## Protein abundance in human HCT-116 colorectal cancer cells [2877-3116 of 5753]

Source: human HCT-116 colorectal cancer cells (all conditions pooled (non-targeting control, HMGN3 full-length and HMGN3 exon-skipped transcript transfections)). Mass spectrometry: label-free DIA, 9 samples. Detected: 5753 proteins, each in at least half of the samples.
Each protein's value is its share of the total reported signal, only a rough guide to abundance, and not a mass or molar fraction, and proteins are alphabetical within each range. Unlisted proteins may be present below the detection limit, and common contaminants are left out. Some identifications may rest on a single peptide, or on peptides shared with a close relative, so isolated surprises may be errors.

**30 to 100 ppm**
gene name	accession	protein name
AARS2	Q5JTZ9	Alanine--tRNA ligase, mitochondrial
ABCB10	Q9NRK6	ATP-binding cassette sub-family B member 10, mitochondrial
ABCF3	Q9NUQ8	ATP-binding cassette sub-family F member 3
ACAA1	P09110	3-ketoacyl-CoA thiolase, peroxisomal
ACTR10	Q9NZ32	Actin-related protein 10
AGL	P35573	Glycogen debranching enzyme
AIDA	Q96BJ3	Axin interactor, dorsalization-associated protein
AIF1L	Q9BQI0	Allograft inflammatory factor 1-like
ALDH4A1	P30038	Delta-1-pyrroline-5-carboxylate dehydrogenase, mitochondrial
AMFR	Q9UKV5	E3 ubiquitin-protein ligase AMFR
ARID2	Q68CP9	AT-rich interactive domain-containing protein 2
ARL2BP	Q9Y2Y0	ADP-ribosylation factor-like protein 2-binding protein
ASF1A	Q9Y294	Histone chaperone ASF1A
ASPSCR1	Q9BZE9	Tether containing UBX domain for GLUT4
BCL7C	Q8WUZ0	B-cell CLL/lymphoma 7 protein family member C
BLOC1S2	Q6QNY1	Biogenesis of lysosome-related organelles complex 1 subunit 2
CA2	P00918	Carbonic anhydrase 2
CASP7	P55210	Caspase-7
CBLL1	Q75N03	E3 ubiquitin-protein ligase Hakai
CC2D1A	Q6P1N0	Coiled-coil and C2 domain-containing protein 1A
CCDC22	O60826	Coiled-coil domain-containing protein 22
CCDC90B	Q9GZT6	Coiled-coil domain-containing protein 90B, mitochondrial
CD320	Q9NPF0	CD320 antigen
CD40	P25942	Tumor necrosis factor receptor superfamily member 5
CD58	P19256	Lymphocyte function-associated antigen 3
CDC34	P49427	Ubiquitin-conjugating enzyme E2 R1
CDS2	O95674	Phosphatidate cytidylyltransferase 2
CETN3	O15182	Centrin-3
CHAF1A	Q13111	Chromatin assembly factor 1 subunit A
CHTF18	Q8WVB6	Chromosome transmission fidelity protein 18 homolog
CHUK	O15111	Inhibitor of nuclear factor kappa-B kinase subunit alpha
CLK3	P49761	Dual specificity protein kinase CLK3
CMAS	Q8NFW8	N-acylneuraminate cytidylyltransferase
CNOT2	Q9NZN8	CCR4-NOT transcription complex subunit 2
CNOT9	Q92600	CCR4-NOT transcription complex subunit 9
COIL	P38432	Coilin
COPS7B	Q9H9Q2	COP9 signalosome complex subunit 7b
COX7B	P24311	Cytochrome c oxidase subunit 7B, mitochondrial
CPVL	Q9H3G5	Probable serine carboxypeptidase CPVL
CTNNBL1	Q8WYA6	Beta-catenin-like protein 1
CTSA	P10619	Lysosomal protective protein
CTU1	Q7Z7A3	Cytoplasmic tRNA 2-thiolation protein 1
CUL5	Q93034	Cullin-5
CUSTOS	Q96C57	Protein CUSTOS
CWC22	Q9HCG8	Pre-mRNA-splicing factor CWC22 homolog
DCAF1	Q9Y4B6	DDB1- and CUL4-associated factor 1
DCUN1D5	Q9BTE7	DCN1-like protein 5
DGLUCY	Q7Z3D6	D-glutamate cyclase, mitochondrial
DHODH	Q02127	Dihydroorotate dehydrogenase (quinone), mitochondrial
DHX29	Q7Z478	ATP-dependent RNA helicase DHX29
DHX8	Q14562	ATP-dependent RNA helicase DHX8
DNAJB14	Q8TBM8	DnaJ homolog subfamily B member 14
DNAJB6	O75190	DnaJ homolog subfamily B member 6
DPP9	Q86TI2	Dipeptidyl peptidase 9
DUS3L	Q96G46	tRNA-dihydrouridine(47) synthase [NAD(P)(+)]-like
DUSP12	Q9UNI6	Dual specificity protein phosphatase 12
ECE1	P42892	Endothelin-converting enzyme 1
EDC3	Q96F86	Enhancer of mRNA-decapping protein 3
EGFL7	Q9UHF1	Epidermal growth factor-like protein 7
EHHADH	Q08426	Peroxisomal bifunctional enzyme
EIF2B4	Q9UI10	Translation initiation factor eIF2B subunit delta
EMC6	Q9BV81	ER membrane protein complex subunit 6
EPPK1	P58107	Epiplakin
EPS15L1	Q9UBC2	Epidermal growth factor receptor substrate 15-like 1
ETFDH	Q16134	Electron transfer flavoprotein-ubiquinone oxidoreductase, mitochondrial
EXD2	Q9NVH0	Exonuclease 3'-5' domain-containing protein 2
FAM169A	Q9Y6X4	Soluble lamin-associated protein of 75 kDa
FAM210A	Q96ND0	Protein FAM210A
FCF1	Q9Y324	rRNA-processing protein FCF1 homolog
FLOT2	Q14254	Flotillin-2
FOXRED1	Q96CU9	FAD-dependent oxidoreductase domain-containing protein 1
GALE	Q14376	UDP-glucose 4-epimerase
GBE1	Q04446	1,4-alpha-glucan-branching enzyme
GGA3	Q9NZ52	ADP-ribosylation factor-binding protein GGA3
GIT1	Q9Y2X7	ARF GTPase-activating protein GIT1
GLB1	P16278	Beta-galactosidase
GLIPR2	Q9H4G4	Golgi-associated plant pathogenesis-related protein 1
GLRX	P35754	Glutaredoxin-1
GRPEL2	Q8TAA5	GrpE protein homolog 2, mitochondrial
GSDMD	P57764	Gasdermin-D
GSK3B	P49841	Glycogen synthase kinase-3 beta
GTF2A2	P52657	Transcription initiation factor IIA subunit 2
GTF2E2	P29084	Transcription initiation factor IIE subunit beta
GTF3C2	Q8WUA4	General transcription factor 3C polypeptide 2
GTF3C4	Q9UKN8	General transcription factor 3C polypeptide 4
GTPBP10	A4D1E9	GTP-binding protein 10
HABP4	Q5JVS0	Intracellular hyaluronan-binding protein 4
HEXA	P06865	Beta-hexosaminidase subunit alpha
HIBCH	Q6NVY1	3-hydroxyisobutyryl-CoA hydrolase, mitochondrial
HIRIP3	Q9BW71	HIRA-interacting protein 3
HNRNPH2	P55795	Heterogeneous nuclear ribonucleoprotein H2
ICAM1	P05362	Intercellular adhesion molecule 1
IFT27	Q9BW83	Intraflagellar transport protein 27 homolog
ILK	Q13418	Scaffold protein ILK
INF2	Q27J81	Inverted formin-2
INTS3	Q68E01	Integrator complex subunit 3
IREB2	P48200	Iron-responsive element-binding protein 2
ISCA2	Q86U28	Iron-sulfur cluster assembly 2 homolog, mitochondrial
ITGB5	P18084	Integrin beta-5
JUNB	P17275	Transcription factor JunB
JUND	P17535	Transcription factor JunD
KDM2A	Q9Y2K7	Lysine-specific demethylase 2A
KDM3B	Q7LBC6	Lysine-specific demethylase 3B
KIAA1671	Q9BY89	Uncharacterized protein KIAA1671
KIAA2013	Q8IYS2	Uncharacterized protein KIAA2013
KIN	O60870	DNA/RNA-binding protein KIN17
KITLG	P21583	Kit ligand
KLF16	Q9BXK1	Krueppel-like factor 16
KMT2A	Q03164	Histone-lysine N-methyltransferase 2A
LEO1	Q8WVC0	RNA polymerase-associated protein LEO1
LPP	Q93052	Lipoma-preferred partner
LRRC20	Q8TCA0	Leucine-rich repeat-containing protein 20
LRWD1	Q9UFC0	Leucine-rich repeat and WD repeat-containing protein 1
LSM2	Q9Y333	U6 snRNA-associated Sm-like protein LSm2
MAD1L1	Q9Y6D9	Mitotic spindle assembly checkpoint protein MAD1
MAP1S	Q66K74	Microtubule-associated protein 1S
MAPK3	P27361	Mitogen-activated protein kinase 3
MCCC2	Q9HCC0	Methylcrotonoyl-CoA carboxylase beta chain, mitochondrial
MCU	Q8NE86	Calcium uniporter protein, mitochondrial
MDN1	Q9NU22	Midasin
MEAF6	Q9HAF1	Chromatin modification-related protein MEAF6
MECR	Q9BV79	Enoyl-[acyl-carrier-protein] reductase, mitochondrial
MED15	Q96RN5	Mediator of RNA polymerase II transcription subunit 15
MED25	Q71SY5	Mediator of RNA polymerase II transcription subunit 25
MED29	Q9NX70	Mediator of RNA polymerase II transcription subunit 29
MEN1	O00255	Menin
MFSD10	Q14728	Major facilitator superfamily domain-containing protein 10
MIA3	Q5JRA6	Transport and Golgi organization protein 1 homolog
MNAT1	P51948	CDK-activating kinase assembly factor MAT1
MRGBP	Q9NV56	MRG/MORF4L-binding protein
MRPL16	Q9NX20	Large ribosomal subunit protein uL16m
MRPS17	Q9Y2R5	Small ribosomal subunit protein uS17m
MTERF3	Q96E29	Transcription termination factor 3, mitochondrial
MYO5B	Q9ULV0	Unconventional myosin-Vb
MYO9B	Q13459	Unconventional myosin-IXb
NAGK	Q9UJ70	N-acetyl-D-glucosamine kinase
NAPA	P54920	Alpha-soluble NSF attachment protein
NDUFA7	O95182	NADH dehydrogenase [ubiquinone] 1 alpha subcomplex subunit 7
NDUFAF3	Q9BU61	NADH dehydrogenase [ubiquinone] 1 alpha subcomplex assembly factor 3
NDUFB1	O75438	NADH dehydrogenase [ubiquinone] 1 beta subcomplex subunit 1
NDUFB2	O95178	NADH dehydrogenase [ubiquinone] 1 beta subcomplex subunit 2, mitochondrial
NDUFS6	O75380	NADH dehydrogenase [ubiquinone] iron-sulfur protein 6, mitochondrial
NECAP1	Q8NC96	Adaptin ear-binding coat-associated protein 1
NFIC	P08651	Nuclear factor 1 C-type
NFXL1	Q6ZNB6	NF-X1-type zinc finger protein NFXL1
NFYB	P25208	Nuclear transcription factor Y subunit beta
NR2F2	P24468	COUP transcription factor 2
NSUN7	Q8NE18	Putative methyltransferase NSUN7
NT5DC1	Q5TFE4	5'-nucleotidase domain-containing protein 1
OAS3	Q9Y6K5	2'-5'-oligoadenylate synthase 3
OASL	Q15646	2'-5'-oligoadenylate synthase-like protein
PALM	O75781	Paralemmin-1
PAM	P19021	Peptidyl-glycine alpha-amidating monooxygenase
PANK4	Q9NVE7	4'-phosphopantetheine phosphatase
PARN	O95453	Poly(A)-specific ribonuclease PARN
PARP4	Q9UKK3	Protein mono-ADP-ribosyltransferase PARP4
PAWR	Q96IZ0	PRKC apoptosis WT1 regulator protein
PCF11	O94913	Pre-mRNA cleavage complex 2 protein Pcf11
PDCD4	Q53EL6	Programmed cell death protein 4
PDLIM2	Q96JY6	PDZ and LIM domain protein 2
PDRG1	Q9NUG6	p53 and DNA damage-regulated protein 1
PDS5B	Q9NTI5	Sister chromatid cohesion protein PDS5 homolog B
PI4K2A	Q9BTU6	Phosphatidylinositol 4-kinase type 2-alpha
PIK3AP1	Q6ZUJ8	Phosphoinositide 3-kinase adapter protein 1
PIP4K2C	Q8TBX8	Phosphatidylinositol 5-phosphate 4-kinase type-2 gamma
PML	P29590	Protein PML
PNKP	Q96T60	Bifunctional polynucleotide phosphatase/kinase
POLR2G	P62487	DNA-directed RNA polymerase II subunit RPB7
POP4	O95707	Ribonuclease P protein subunit p29
PPFIBP1	Q86W92	Liprin-beta-1
PPP2R1B	P30154	Serine/threonine-protein phosphatase 2A 65 kDa regulatory subunit A beta isoform
PRC1	O43663	Protein regulator of cytokinesis 1
PRCC	Q92733	Proline-rich protein PRCC
PRKAA1	Q13131	5'-AMP-activated protein kinase catalytic subunit alpha-1
PRMT3	O60678	Protein arginine N-methyltransferase 3
PRPF4B	PRPF4B	
PTGR1	Q14914	Prostaglandin reductase 1
PTPMT1	Q8WUK0	Phosphatidylglycerophosphatase and protein-tyrosine phosphatase 1
PTPN2	P17706	Tyrosine-protein phosphatase non-receptor type 2
QKI	Q96PU8	KH domain-containing RNA-binding protein QKI
RAB3GAP2	Q9H2M9	Rab3 GTPase-activating protein non-catalytic subunit
RAB8B	Q92930	Ras-related protein Rab-8B
RAD18	Q9NS91	E3 ubiquitin-protein ligase RAD18
RBM34	P42696	RNA-binding protein 34
RBM7	Q9Y580	RNA-binding protein 7
RBMX2	Q9Y388	RNA-binding motif protein, X-linked 2
RNASET2	O00584	Ribonuclease T2
RNF114	Q9Y508	E3 ubiquitin-protein ligase RNF114
RRM2B	Q7LG56	Ribonucleoside-diphosphate reductase subunit M2 B
SCYL2	Q6P3W7	SCY1-like protein 2
SDCBP	O00560	Syntenin-1
SDE2	Q6IQ49	Splicing regulator SDE2
SEL1L	Q9UBV2	Protein sel-1 homolog 1
SH3BP1	Q9Y3L3	SH3 domain-binding protein 1
SHC1	P29353	SHC-transforming protein 1
SLC22A18	SLC22A18	
SLC44A2	Q8IWA5	Choline transporter-like protein 2
SPTLC2	O15270	Serine palmitoyltransferase 2
SRPK2	P78362	SRSF protein kinase 2
STARD3NL	O95772	STARD3 N-terminal-like protein
STRN4	Q9NRL3	Striatin-4
SUMF1	Q8NBK3	Formylglycine-generating enzyme
SYNJ2BP	P57105	Synaptojanin-2-binding protein
TACC3	Q9Y6A5	Transforming acidic coiled-coil-containing protein 3
TAF5	Q15542	Transcription initiation factor TFIID subunit 5
TAF9	Q16594	Transcription initiation factor TFIID subunit 9
TATDN1	Q6P1N9	Deoxyribonuclease TATDN1
TBC1D5	Q92609	TBC1 domain family member 5
TBL2	Q9Y4P3	Transducin beta-like protein 2
TERF2	Q15554	Telomeric repeat-binding factor 2
THUMPD1	Q9NXG2	THUMP domain-containing protein 1
TIGAR	Q9NQ88	Fructose-2,6-bisphosphatase TIGAR
TMEM126B	Q8IUX1	Complex I assembly factor TMEM126B, mitochondrial
TNFRSF10A	O00220	Tumor necrosis factor receptor superfamily member 10A
TOLLIP	Q9H0E2	Toll-interacting protein
TONSL	Q96HA7	Tonsoku-like protein
TOR1B	O14657	Torsin-1B
TOR4A	Q9NXH8	Torsin-4A
TRNT1	Q96Q11	CCA tRNA nucleotidyltransferase 1, mitochondrial
TTC27	Q6P3X3	Tetratricopeptide repeat protein 27
UBQLN2	Q9UHD9	Ubiquilin-2
UBQLN4	Q9NRR5	Ubiquilin-4
UBR5	O95071	E3 ubiquitin-protein ligase UBR5
URB1	O60287	Nucleolar pre-ribosomal-associated protein 1
USP15	Q9Y4E8	Ubiquitin carboxyl-terminal hydrolase 15
UTP20	O75691	Small subunit processome component 20 homolog
UTRN	P46939	Utrophin
VANGL1	Q8TAA9	Vang-like protein 1
VPS26B	Q4G0F5	Vacuolar protein sorting-associated protein 26B
WAPL	Q7Z5K2	Wings apart-like protein homolog
WDFY1	Q8IWB7	WD repeat and FYVE domain-containing protein 1
WDR44	Q5JSH3	WD repeat-containing protein 44
WDR75	Q8IWA0	WD repeat-containing protein 75
WDR89	Q96FK6	WD repeat-containing protein 89
WFS1	O76024	Wolframin
YIPF6	Q96EC8	Protein YIPF6
YTHDF1	Q9BYJ9	YTH domain-containing family protein 1
ZC3H13	Q5T200	Zinc finger CCCH domain-containing protein 13
ZFYVE19	Q96K21	Abscission/NoCut checkpoint regulator
ZNF768	Q9H5H4	Zinc finger protein 768